CL 74:9

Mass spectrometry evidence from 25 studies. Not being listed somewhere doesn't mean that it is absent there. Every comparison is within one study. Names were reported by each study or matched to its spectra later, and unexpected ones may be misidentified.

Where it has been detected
• sciatic nerve (Mus musculus) [3 studies]
• iPSC-derived microglia (Homo sapiens) [2 studies]
• kidney (Mus musculus) [2 studies]
• liver (Mus musculus) [2 studies]
• heart (Mus musculus) [2 studies]
• GSC 8-11 cells (Homo sapiens) [1 study]
• skeletal muscle (Homo sapiens) [1 study]
• muscle (Homo sapiens) [1 study]
• tongue (Homo sapiens) [1 study]
• BT-549 cells (Homo sapiens) [1 study]
• HAP1 cells (Homo sapiens) [1 study]
• HEK293 cells (Homo sapiens) [1 study]
• RCC4 cells (Homo sapiens) [1 study]
• HT-1080 cells (Homo sapiens) [1 study]
• retina (Mus musculus) [1 study]
• blood plasma (Mus musculus) [1 study]
• dorsal root ganglion (Mus musculus) [1 study]
• inguinal adipose tissue (Mus musculus) [1 study]
• perigonadal adipose tissue (Mus musculus) [1 study]
• brain (Mus musculus) [1 study]
• cortex (Mus musculus) [1 study]
• cultured cells (Mycoplasma mycoides) [1 study]
• distal colon (Rattus norvegicus) [1 study]
• colon (Rattus norvegicus) [1 study]
• intestinal neoplasm (Rattus norvegicus) [1 study]
• gastrocnemius muscle (Rattus norvegicus) [1 study]
• kidney (Rattus norvegicus) [1 study]

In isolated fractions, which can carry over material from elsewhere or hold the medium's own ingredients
• gastrocnemius muscle, mitochondria (Rattus norvegicus) [1 study]

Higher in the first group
• fish oil vs control [colon of rats]: 12x (n=3)
• fish oil vs no fish oil, both with AOM [colon of rats]: 10x (n=3)

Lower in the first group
• high cholesterol/high fat diet vs normal diet, both wild type [thioglycollate-elicited peritoneal macrophages of male mice]: 2.7x (n=9)
• high cholesterol/high fat diet vs normal diet, both Ldlr knockout [thioglycollate-elicited peritoneal macrophages of male mice]: 1.7x (n=9)